Mus musculus Atp1b4 (Protein ATP1B4)

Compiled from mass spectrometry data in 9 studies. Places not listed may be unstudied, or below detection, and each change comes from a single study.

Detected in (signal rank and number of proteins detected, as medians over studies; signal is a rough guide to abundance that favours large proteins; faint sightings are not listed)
* diaphragm [rank 1200 of 6100 (1 study)]
* skeletal muscle fibers [rank 1100 of 1800 (1 study)]
* forepaw [rank 1700 of 3500 (1 study)]
* soleus muscle [rank 2100 of 4900 (4 studies, 2000 to 2900)]
* back skin [rank 2000 of 3600 (1 study)]

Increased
* COX10 knockout vs wild type [gastrocnemius muscle of adult male mice]: quantified only in COX10 knockout (n=3)
* CAG-TFAM overexpression vs control [skeletal muscle of C57BL/6N mice]: 3.3-fold (n=4)